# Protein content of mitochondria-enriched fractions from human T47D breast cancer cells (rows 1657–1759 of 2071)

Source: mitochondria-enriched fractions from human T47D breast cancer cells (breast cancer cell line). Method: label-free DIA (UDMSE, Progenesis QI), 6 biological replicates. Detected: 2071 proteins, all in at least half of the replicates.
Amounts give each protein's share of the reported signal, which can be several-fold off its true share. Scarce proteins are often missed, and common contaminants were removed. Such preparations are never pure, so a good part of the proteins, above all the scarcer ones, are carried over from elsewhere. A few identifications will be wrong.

{"gene": "PFKP/PFKL", "description": "ATP-dependent 6-phosphofructokinase, platelet type", "amount (ppm)": 11, "seen_in": "5/6", "annotated_in": "cytoplasm"}
{"gene": "KRAS", "description": "GTPase KRas", "amount (ppm)": 11, "seen_in": "6/6", "annotated_in": "cell membrane and endomembrane system"}
{"gene": "SFXN4", "description": "Sideroflexin-4", "amount (ppm)": 11, "seen_in": "5/6", "annotated_in": "mitochondrion"}
{"gene": "DNHD1", "description": "Dynein heavy chain domain-containing protein 1", "amount (ppm)": 11, "seen_in": "5/6", "annotated_in": "cell projection and cilium"}
{"gene": "TARS3", "description": "Threonine--tRNA ligase 2, cytoplasmic", "amount (ppm)": 11, "seen_in": "6/6", "annotated_in": "cytoplasm and nucleus"}
{"gene": "KIF5A", "description": "Kinesin heavy chain isoform 5A", "amount (ppm)": 11, "seen_in": "6/6", "annotated_in": "cytoplasm and perinuclear region"}
{"gene": "GARS1", "description": "Glycine--tRNA ligase", "amount (ppm)": 11, "seen_in": "6/6", "annotated_in": "cytoplasm and cell projection"}
{"gene": "DEF6", "description": "Differentially expressed in FDCP 6 homolog", "amount (ppm)": 11, "seen_in": "6/6", "annotated_in": "cytoplasm and cell membrane"}
{"gene": "KIF27", "description": "Kinesin-like protein KIF27", "amount (ppm)": 11, "seen_in": "6/6", "annotated_in": "cytoplasm and cytoskeleton"}
{"gene": "DOCK4", "description": "Dedicator of cytokinesis protein 4", "amount (ppm)": 11, "seen_in": "6/6", "annotated_in": "cell membrane and cell projection"}
{"gene": "LASP1", "description": "LIM and SH3 domain protein 1", "amount (ppm)": 11, "seen_in": "6/6", "annotated_in": "cytoplasm and cell cortex"}
{"gene": "GNA11", "description": "Guanine nucleotide-binding protein subunit alpha-11", "amount (ppm)": 11, "seen_in": "5/6", "annotated_in": "cell membrane and cytoplasm"}
{"gene": "CEBPZ", "description": "CCAAT/enhancer-binding protein zeta", "amount (ppm)": 11, "seen_in": "6/6", "annotated_in": "nucleus"}
{"gene": "PTPRQ", "description": "Phosphatidylinositol phosphatase PTPRQ", "amount (ppm)": 11, "seen_in": "6/6", "annotated_in": "cell projection and stereocilium"}
{"gene": "ATP13A1", "description": "Endoplasmic reticulum transmembrane helix translocase", "amount (ppm)": 11, "seen_in": "6/6", "annotated_in": "endoplasmic reticulum"}
{"gene": "BAZ2B", "description": "Bromodomain adjacent to zinc finger domain protein 2B", "amount (ppm)": 11, "seen_in": "6/6", "annotated_in": "nucleus"}
{"gene": "PRPF6", "description": "Pre-mRNA-processing factor 6", "amount (ppm)": 11, "seen_in": "6/6", "annotated_in": "nucleus and nucleoplasm"}
{"gene": "AASS", "description": "Alpha-aminoadipic semialdehyde synthase, mitochondrial", "amount (ppm)": 11, "seen_in": "6/6", "annotated_in": "mitochondrion"}
{"gene": "SRP14", "description": "Signal recognition particle 14 kDa protein", "amount (ppm)": 11, "seen_in": "6/6", "annotated_in": "cytoplasm"}
{"gene": "CDCP1", "description": "CUB domain-containing protein 1", "amount (ppm)": 11, "seen_in": "6/6", "annotated_in": "cell membrane and secreted"}
{"gene": "MED12L", "description": "Mediator of RNA polymerase II transcription subunit 12-like protein", "amount (ppm)": 11, "seen_in": "6/6", "annotated_in": "nucleus"}
{"gene": "AHCTF1", "description": "Protein ELYS", "amount (ppm)": 11, "seen_in": "6/6", "annotated_in": "cytoplasm and nucleus"}
{"gene": "MPST", "description": "3-mercaptopyruvate sulfurtransferase", "amount (ppm)": 11, "seen_in": "5/6", "annotated_in": "cytoplasm and mitochondrion"}
{"gene": "YME1L1", "description": "ATP-dependent zinc metalloprotease YME1L1", "amount (ppm)": 10, "seen_in": "6/6", "annotated_in": "mitochondrion"}
{"gene": "PLXNA1", "description": "Plexin-A1", "amount (ppm)": 10, "seen_in": "5/6", "annotated_in": "cell membrane"}
{"gene": "PDZD7", "description": "PDZ domain-containing protein 7", "amount (ppm)": 10, "seen_in": "6/6", "annotated_in": "cell projection and cilium"}
{"gene": "ZNF697", "description": "Zinc finger protein 697", "amount (ppm)": 10, "seen_in": "6/6", "annotated_in": "nucleus"}
{"gene": "GOLGA5", "description": "Golgin subfamily A member 5", "amount (ppm)": 10, "seen_in": "5/6", "annotated_in": "Golgi"}
{"gene": "CHD1L", "description": "Chromodomain-helicase-DNA-binding protein 1-like", "amount (ppm)": 10, "seen_in": "5/6", "annotated_in": "nucleus and chromosome"}
{"gene": "BCKDHA", "description": "2-oxoisovalerate dehydrogenase subunit alpha, mitochondrial", "amount (ppm)": 10, "seen_in": "6/6", "annotated_in": "mitochondrion"}
{"gene": "TBCD", "description": "Tubulin-specific chaperone D", "amount (ppm)": 10, "seen_in": "6/6", "annotated_in": "cell junction and tight junction"}
{"gene": "KDM3B", "description": "Lysine-specific demethylase 3B", "amount (ppm)": 10, "seen_in": "6/6", "annotated_in": "nucleus"}
{"gene": "TRIOBP", "description": "TRIO and F-actin-binding protein", "amount (ppm)": 10, "seen_in": "6/6", "annotated_in": "nucleus and cytoplasm"}
{"gene": "SVEP1", "description": "Sushi, von Willebrand factor type A, EGF and pentraxin domain-containing protein 1", "amount (ppm)": 9.9, "seen_in": "5/6", "annotated_in": "secreted and nucleus"}
{"gene": "MYOM2", "description": "Myomesin-2", "amount (ppm)": 9.9, "seen_in": "6/6", "annotated_in": "cytoplasm and myofibril"}
{"gene": "SYNCRIP", "description": "Heterogeneous nuclear ribonucleoprotein Q", "amount (ppm)": 9.9, "seen_in": "4/6", "annotated_in": "cytoplasm and microsome"}
{"gene": "PHF3", "description": "PHD finger protein 3", "amount (ppm)": 9.8, "seen_in": "6/6", "annotated_in": ""}
{"gene": "GDF6", "description": "Growth/differentiation factor 6", "amount (ppm)": 9.8, "seen_in": "6/6", "annotated_in": "secreted"}
{"gene": "SLC4A2", "description": "Anion exchange protein 2", "amount (ppm)": 9.8, "seen_in": "5/6", "annotated_in": "apical cell membrane and basolateral cell membrane"}
{"gene": "TKFC", "description": "Triokinase/FMN cyclase", "amount (ppm)": 9.7, "seen_in": "6/6", "annotated_in": ""}
{"gene": "SUGP2", "description": "SURP and G-patch domain-containing protein 2", "amount (ppm)": 9.7, "seen_in": "6/6", "annotated_in": "nucleus"}
{"gene": "SAMM50", "description": "Sorting and assembly machinery component 50 homolog", "amount (ppm)": 9.7, "seen_in": "6/6", "annotated_in": "mitochondrion and cytoplasm"}
{"gene": "MDH1B", "description": "Putative malate dehydrogenase 1B", "amount (ppm)": 9.7, "seen_in": "5/6", "annotated_in": ""}
{"gene": "SNX31", "description": "Sorting nexin-31", "amount (ppm)": 9.7, "seen_in": "5/6", "annotated_in": ""}
{"gene": "GGT1", "description": "Glutathione hydrolase 1 proenzyme", "amount (ppm)": 9.6, "seen_in": "3/6", "annotated_in": "cell membrane"}
{"gene": "VAT1", "description": "Synaptic vesicle membrane protein VAT-1 homolog", "amount (ppm)": 9.6, "seen_in": "5/6", "annotated_in": "cytoplasm and mitochondrion"}
{"gene": "MYH11", "description": "Myosin-11", "amount (ppm)": 9.5, "seen_in": "6/6", "annotated_in": "melanosome"}
{"gene": "AFDN", "description": "Afadin", "amount (ppm)": 9.5, "seen_in": "6/6", "annotated_in": "cell junction and adherens junction"}
{"gene": "CDAN1", "description": "Codanin-1", "amount (ppm)": 9.5, "seen_in": "5/6", "annotated_in": "cytoplasm and nucleus"}
{"gene": "SPECC1L", "description": "Cytospin-A", "amount (ppm)": 9.5, "seen_in": "5/6", "annotated_in": "cytoplasm and cytoskeleton"}
{"gene": "JPT2", "description": "Jupiter microtubule associated homolog 2", "amount (ppm)": 9.4, "seen_in": "6/6", "annotated_in": "cytoplasm and nucleus"}
{"gene": "UTP14A", "description": "U3 small nucleolar RNA-associated protein 14 homolog A", "amount (ppm)": 9.3, "seen_in": "6/6", "annotated_in": "nucleus and nucleolus"}
{"gene": "KIF28P", "description": "Kinesin-like protein KIF28P", "amount (ppm)": 9.2, "seen_in": "4/6", "annotated_in": "mitochondrion"}
{"gene": "PLXNB1", "description": "Plexin-B1", "amount (ppm)": 9.2, "seen_in": "4/6", "annotated_in": "cell membrane and secreted"}
{"gene": "EML6", "description": "Echinoderm microtubule-associated protein-like 6", "amount (ppm)": 9.2, "seen_in": "6/6", "annotated_in": "cytoplasm and cytoskeleton"}
{"gene": "SUCLG1", "description": "Succinate--CoA ligase [ADP/GDP-forming] subunit alpha, mitochondrial", "amount (ppm)": 9.1, "seen_in": "6/6", "annotated_in": "mitochondrion"}
{"gene": "LAMA5", "description": "Laminin subunit alpha-5", "amount (ppm)": 9, "seen_in": "4/6", "annotated_in": "secreted and extracellular space"}
{"gene": "DSCAML1", "description": "Cell adhesion molecule DSCAML1", "amount (ppm)": 8.9, "seen_in": "6/6", "annotated_in": "cell membrane and synapse"}
{"gene": "TLR7", "description": "Toll-like receptor 7", "amount (ppm)": 8.9, "seen_in": "5/6", "annotated_in": "endoplasmic reticulum and endosome"}
{"gene": "RBM15", "description": "RNA-binding protein 15", "amount (ppm)": 8.9, "seen_in": "6/6", "annotated_in": "nucleus and nucleoplasm"}
{"gene": "MELTF", "description": "Melanotransferrin", "amount (ppm)": 8.9, "seen_in": "6/6", "annotated_in": "cell membrane"}
{"gene": "LAG3", "description": "Lymphocyte activation gene 3 protein", "amount (ppm)": 8.8, "seen_in": "5/6", "annotated_in": "cell membrane and secreted"}
{"gene": "DNAJC15", "description": "DnaJ homolog subfamily C member 15", "amount (ppm)": 8.8, "seen_in": "6/6", "annotated_in": "mitochondrion"}
{"gene": "DDX60", "description": "Probable ATP-dependent RNA helicase DDX60", "amount (ppm)": 8.8, "seen_in": "6/6", "annotated_in": "cytoplasm"}
{"gene": "DCBLD2", "description": "Discoidin, CUB and LCCL domain-containing protein 2", "amount (ppm)": 8.8, "seen_in": "6/6", "annotated_in": "membrane"}
{"gene": "ZNF619", "description": "Zinc finger protein 619", "amount (ppm)": 8.7, "seen_in": "3/6", "annotated_in": "nucleus"}
{"gene": "EFCAB5", "description": "EF-hand calcium-binding domain-containing protein 5", "amount (ppm)": 8.7, "seen_in": "4/6", "annotated_in": ""}
{"gene": "MYO1E", "description": "Unconventional myosin-Ie", "amount (ppm)": 8.7, "seen_in": "5/6", "annotated_in": "cytoplasm and cytoskeleton"}
{"gene": "SGSM1", "description": "Small G protein signaling modulator 1", "amount (ppm)": 8.7, "seen_in": "6/6", "annotated_in": "Golgi and cytoplasmic vesicle membrane"}
{"gene": "EFCAB6", "description": "EF-hand calcium-binding domain-containing protein 6", "amount (ppm)": 8.5, "seen_in": "6/6", "annotated_in": "nucleus and cytoplasm"}
{"gene": "RASAL2", "description": "Ras GTPase-activating protein nGAP", "amount (ppm)": 8.5, "seen_in": "6/6", "annotated_in": ""}
{"gene": "BRD4", "description": "Bromodomain-containing protein 4", "amount (ppm)": 8.5, "seen_in": "6/6", "annotated_in": "nucleus and chromosome"}
{"gene": "SND1", "description": "Staphylococcal nuclease domain-containing protein 1", "amount (ppm)": 8.5, "seen_in": "6/6", "annotated_in": "cytoplasm and nucleus"}
{"gene": "NDUFA7", "description": "NADH dehydrogenase [ubiquinone] 1 alpha subcomplex subunit 7", "amount (ppm)": 8.5, "seen_in": "4/6", "annotated_in": "mitochondrion"}
{"gene": "UBE2N", "description": "Ubiquitin-conjugating enzyme E2 N", "amount (ppm)": 8.4, "seen_in": "6/6", "annotated_in": "nucleus and cytoplasm"}
{"gene": "TSNARE1", "description": "t-SNARE domain-containing protein 1", "amount (ppm)": 8.4, "seen_in": "6/6", "annotated_in": "membrane"}
{"gene": "ISG15", "description": "Ubiquitin-like protein ISG15", "amount (ppm)": 8.4, "seen_in": "6/6", "annotated_in": "cytoplasm and secreted"}
{"gene": "PLXNA3", "description": "Plexin-A3", "amount (ppm)": 8.4, "seen_in": "6/6", "annotated_in": "cell membrane"}
{"gene": "RAB11FIP1", "description": "Rab11 family-interacting protein 1", "amount (ppm)": 8.3, "seen_in": "6/6", "annotated_in": "recycling endosome and cytoplasmic vesicle"}
{"gene": "BMP1", "description": "Bone morphogenetic protein 1", "amount (ppm)": 8.3, "seen_in": "4/6", "annotated_in": "Golgi and secreted"}
{"gene": "BBS2", "description": "BBSome complex member BBS2", "amount (ppm)": 8.3, "seen_in": "6/6", "annotated_in": "cell projection and cilium membrane"}
{"gene": "SLC25A12", "description": "Electrogenic aspartate/glutamate antiporter SLC25A12, mitochondrial", "amount (ppm)": 8.3, "seen_in": "6/6", "annotated_in": "mitochondrion"}
{"gene": "ATP8B1", "description": "Phospholipid-transporting ATPase IC", "amount (ppm)": 8.3, "seen_in": "6/6", "annotated_in": "cell membrane and apical cell membrane"}
{"gene": "HIPK3", "description": "Homeodomain-interacting protein kinase 3", "amount (ppm)": 8.2, "seen_in": "5/6", "annotated_in": "cytoplasm and nucleus"}
{"gene": "HERC5", "description": "E3 ISG15--protein ligase HERC5", "amount (ppm)": 8.2, "seen_in": "5/6", "annotated_in": "cytoplasm and perinuclear region"}
{"gene": "DMXL1", "description": "DmX-like protein 1", "amount (ppm)": 8.1, "seen_in": "3/6", "annotated_in": ""}
{"gene": "MYCBP2", "description": "E3 ubiquitin-protein ligase MYCBP2", "amount (ppm)": 8.1, "seen_in": "6/6", "annotated_in": "nucleus and cell projection"}
{"gene": "STX4", "description": "Syntaxin-4", "amount (ppm)": 8.1, "seen_in": "6/6", "annotated_in": "cell membrane and cell projection"}
{"gene": "PCNT", "description": "Pericentrin", "amount (ppm)": 8, "seen_in": "6/6", "annotated_in": "cytoplasm and cytoskeleton"}
{"gene": "DNAH14", "description": "Dynein axonemal heavy chain 14", "amount (ppm)": 8, "seen_in": "6/6", "annotated_in": "cytoplasm and cytoskeleton"}
{"gene": "CSTF2", "description": "Cleavage stimulation factor subunit 2", "amount (ppm)": 8, "seen_in": "6/6", "annotated_in": "nucleus"}
{"gene": "AP2A2", "description": "AP-2 complex subunit alpha-2", "amount (ppm)": 8, "seen_in": "6/6", "annotated_in": "cell membrane and membrane"}
{"gene": "NUP155", "description": "Nuclear pore complex protein Nup155", "amount (ppm)": 7.9, "seen_in": "6/6", "annotated_in": "nucleus and nuclear pore complex"}
{"gene": "TCHH", "description": "Trichohyalin", "amount (ppm)": 7.9, "seen_in": "6/6", "annotated_in": ""}
{"gene": "ENPEP", "description": "Glutamyl aminopeptidase", "amount (ppm)": 7.9, "seen_in": "5/6", "annotated_in": "cell membrane"}
{"gene": "DCUN1D1", "description": "DCN1-like protein 1", "amount (ppm)": 7.8, "seen_in": "6/6", "annotated_in": "nucleus and cytoplasm"}
{"gene": "TAGLN2", "description": "Transgelin-2", "amount (ppm)": 7.8, "seen_in": "5/6", "annotated_in": ""}
{"gene": "HSDL2", "description": "Hydroxysteroid dehydrogenase-like protein 2", "amount (ppm)": 7.8, "seen_in": "6/6", "annotated_in": "peroxisome and mitochondrion"}
{"gene": "MTCL3", "description": "Microtubule cross-linking factor 3", "amount (ppm)": 7.7, "seen_in": "6/6", "annotated_in": "membrane"}
{"gene": "ITGAV", "description": "Integrin alpha-V", "amount (ppm)": 7.6, "seen_in": "6/6", "annotated_in": "cell membrane and cell junction"}
{"gene": "URB2", "description": "Unhealthy ribosome biogenesis protein 2 homolog", "amount (ppm)": 7.6, "seen_in": "6/6", "annotated_in": "nucleus and nucleolus"}
{"gene": "SLK", "description": "STE20-like serine/threonine-protein kinase", "amount (ppm)": 7.5, "seen_in": "6/6", "annotated_in": "cytoplasm"}
{"gene": "EGFR", "description": "Epidermal growth factor receptor", "amount (ppm)": 7.5, "seen_in": "5/6", "annotated_in": "cell membrane and endoplasmic reticulum"}